# BCAM0504 CsbD-like protein, Burkholderia cenocepacia

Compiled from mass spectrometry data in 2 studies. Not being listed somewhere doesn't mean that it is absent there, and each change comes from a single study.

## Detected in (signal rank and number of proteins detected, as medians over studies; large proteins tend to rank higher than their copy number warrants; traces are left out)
- cultured cells  rank 240 of 2200 (2 studies, 170 to 300)

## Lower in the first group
- Burkholderia cenocepacia K56-2 whole cells grown in LB | pglL deletion vs wild type | 2.2-fold (n=5)
- Burkholderia cenocepacia K56-2 whole cells grown in LB | OGC deletion vs wild type | 2.7-fold (n=5)
- Burkholderia cenocepacia K56-2 whole cells grown in LB | pglL and OGC double deletion vs wild type | 2.2-fold (n=5)